**PI 18:0_16:1**

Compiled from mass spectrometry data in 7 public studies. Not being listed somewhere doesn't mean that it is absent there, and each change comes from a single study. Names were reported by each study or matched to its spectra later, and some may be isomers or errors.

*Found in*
- left ventricle (Homo sapiens): 2 studies
- ear skin (Mus musculus): 2 studies
- U2OS cells (Homo sapiens): 1 study
- liver (Mus musculus): 1 study
- bone marrow-derived macrophages (Mus musculus): 1 study

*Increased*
- liver of adult male mice; chronic 10% CCl4 vs olive oil control: 2.8-fold (n=6)
- liver of adult male mice; acute 1% CCl4 vs olive oil control: 1.9-fold (n=6)
- liver of adult male mice; acute 5% CCl4 vs olive oil control: 3.5-fold (n=6)

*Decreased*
- ear skin of mice at 10 weeks of age; Spade vs wild type at 10 weeks: 1.5-fold (n=3)